NPC intracellular cholesterol transporter 1 (Npc1), Rattus norvegicus [G3V7K5]

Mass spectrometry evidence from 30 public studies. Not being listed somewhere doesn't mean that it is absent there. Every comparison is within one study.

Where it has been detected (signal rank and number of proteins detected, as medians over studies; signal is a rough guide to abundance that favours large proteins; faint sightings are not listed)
INS-1E cells [rank 850 of 10000 (1 study)]
oligodendrocyte precursor cells [rank 570 of 3400 (1 study)]
biotube graft [rank 820 of 1600 (1 study)]
NR8383 cells [rank 1600 of 6000 (1 study)]
bone marrow mesenchymal stromal cells [rank 1900 of 7300 (1 study)]
cultured neuronal cells [rank 2000 of 6300 (1 study)]
liver [rank 2000 of 3900 (6 studies, 1700 to 2800)]
lung [rank 2800 of 7600 (2 studies, 2400 to 3200)]
PC12 cells [rank 2200 of 3900 (1 study)]
hippocampus [rank 3100 of 7300 (2 studies, 2600 to 3600)]
cardiomyocytes [rank 2600 of 4700 (2 studies, 2400 to 2900)]
heart primordium [rank 3300 of 7200 (1 study)]
R28 cells [rank 2600 of 4200 (1 study)]
trigeminal ganglion [rank 2900 of 4800 (1 study)]
heart [rank 3600 of 6700 (1 study)]
INS-1 cells [rank 3100 of 5000 (1 study)]
frontal cortex [rank 4300 of 6700 (1 study)]
neurointermediate lobe of pituitary [rank 4500 of 7400 (2 studies, 4200 to 4700)]
primitive heart tube [rank 4600 of 7100 (1 study)]

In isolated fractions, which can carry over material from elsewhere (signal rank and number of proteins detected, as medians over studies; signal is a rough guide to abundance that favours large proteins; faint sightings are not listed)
INS-1E cells, membranes [rank 460 of 9300 (1 study)]
INS-1E cells, nucleus [rank 1300 of 9300 (1 study)]
liver, microsomes [rank 1200 of 5400 (1 study)]
L6 myoblasts, membranes [rank 1500 of 6200 (1 study)]

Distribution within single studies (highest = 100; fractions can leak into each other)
fractions of INS-1E cells: membranes 100, whole 56, nucleus 39

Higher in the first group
NHE6 knockout vs wild type — hippocampus of young (1.5-month-old) male rats — 1.6-fold (n=7)
NHE6 knockout vs wild type — hippocampus of 8.5-month-old male rats — 1.5-fold (n=7)
1 day of differentiation vs undifferentiated myoblasts — membrane-enriched fraction of rat L6 myoblast cell line differentiated into myotubes — 1.6-fold (n=3)
3 days of differentiation vs undifferentiated myoblasts — membrane-enriched fraction of rat L6 myoblast cell line differentiated into myotubes — 1.7-fold (n=3)
7-day myotubes vs undifferentiated myoblasts — membrane-enriched fraction of rat L6 myoblast cell line differentiated into myotubes — 1.6-fold (n=3)
3D spheroid culture vs 2D monolayer culture — primary cells from DMBA-induced mammary tumours of female Wistar rats, expanded in culture — 1.8-fold (n=5)